**Gallus gallus Uncharacterized protein (SSB)**

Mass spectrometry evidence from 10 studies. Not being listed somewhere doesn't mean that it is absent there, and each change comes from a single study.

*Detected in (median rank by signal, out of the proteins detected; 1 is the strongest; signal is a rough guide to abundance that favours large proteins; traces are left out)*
• DT40 cells	rank 110 of 5100 (2 studies, 66 to 160)
• midbrain	rank 240 of 5800 (1 study)
• chondrogenic micromass culture	rank 320 of 5900 (1 study)
• bursa of Fabricius (Gallus gallus with Reticuloendotheliosis virus)	rank 460 of 5600 (1 study)
• embryonic fibroblasts	rank 470 of 2300 (1 study)
• skeletal muscle	rank 370 of 1000 (1 study)
• brain	rank 1100 of 6300 (1 study)
• liver	rank 930 of 3300 (2 studies, 450 to 1400)

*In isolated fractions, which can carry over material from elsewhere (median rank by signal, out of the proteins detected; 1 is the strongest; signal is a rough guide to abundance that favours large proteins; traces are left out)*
• DT40 cells, chromatin	rank 230 of 4200 (1 study)

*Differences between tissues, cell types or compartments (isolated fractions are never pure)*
• Gallus gallus embryo cells; migrasomes (collagen) vs cell body: 1.9x lower (n=3)
• Gallus gallus embryo cells; migrasomes (trypsin) vs cell body: 2.1x lower (n=2)